== Sus scrofa GPNMB (Glycoprotein nmb) ==

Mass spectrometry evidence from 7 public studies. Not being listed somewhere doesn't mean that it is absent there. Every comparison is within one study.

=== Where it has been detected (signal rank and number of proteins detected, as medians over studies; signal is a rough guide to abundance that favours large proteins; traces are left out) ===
- proximal colon; no. 380 of 3500 (1 study)
- lung; no. 1000 of 6100 (1 study)
- vocal fold; no. 660 of 1600 (1 study)
- cecum; no. 1000 of 3500 (1 study)
- lung lower lobe; no. 1000 of 3200 (1 study)
- small intestine submucosa; no. 870 of 1300 (1 study)
- lung upper lobe; no. 1300 of 2900 (1 study)
- distal colon; no. 1900 of 3200 (1 study)
- anterior pituitary cells; no. 3400 of 6400 (1 study)
- pancreatic ductal organoids; no. 5000 of 8300 (1 study)

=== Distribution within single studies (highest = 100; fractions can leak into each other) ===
- proximal colon 100, distal colon 68, jejunum 56

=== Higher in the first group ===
- backfat of Ningxiang barrow pigs; 360 days vs 60 days of age: 1.5× (n=3)

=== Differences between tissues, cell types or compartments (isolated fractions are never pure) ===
- gastrointestinal mucus of adult pig; jejunum vs proximal colon: 1.8× lower (n=3)